Cryptococcus neoformans CNAG_04021, Large subunit ribosomal protein L24 [J9VPA5]

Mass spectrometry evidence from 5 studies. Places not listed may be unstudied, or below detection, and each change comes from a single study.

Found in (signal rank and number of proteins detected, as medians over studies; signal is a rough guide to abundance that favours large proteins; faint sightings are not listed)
- cultured cells: no. 99 of 2700 (3 studies, 64 to 110)

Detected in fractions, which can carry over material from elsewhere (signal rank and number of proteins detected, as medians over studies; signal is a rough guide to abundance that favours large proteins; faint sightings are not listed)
- cultured cells, cytoplasm: no. 240 of 820 (1 study)

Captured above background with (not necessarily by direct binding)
- anti-HA pull-downs from Cryptococcus neoformans var. grubii H99 cells grown in YPD | Dnj4-HA pull-down vs untagged wild-type control | 2.3-fold (n=2)